## Danio rerio Ubiquitin-like-conjugating enzyme ATG3 (atg3) [Q6PFS7]

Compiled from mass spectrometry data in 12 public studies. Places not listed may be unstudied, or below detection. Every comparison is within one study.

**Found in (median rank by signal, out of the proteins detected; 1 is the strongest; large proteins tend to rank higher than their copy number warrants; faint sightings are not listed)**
PAC2 cells [rank 710 of 6400 (1 study)]
brain [rank 410 of 800 (1 study)]
endothelial cells [rank 960 of 2000 (1 study)]
embryo [rank 1700 of 5700 (2 studies, 1100 to 2300)]
retina [rank 840 of 1300 (1 study)]
atrium [rank 2100 of 5300 (1 study)]
sperm [rank 2100 of 4700 (1 study)]
eye [rank 1600 of 2700 (1 study)]
larva [rank 2400 of 6000 (1 study)]
ventricle [rank 2400 of 5000 (1 study)]
liver [rank 2600 of 5200 (1 study)]
larval trunk [rank 3200 of 5700 (1 study)]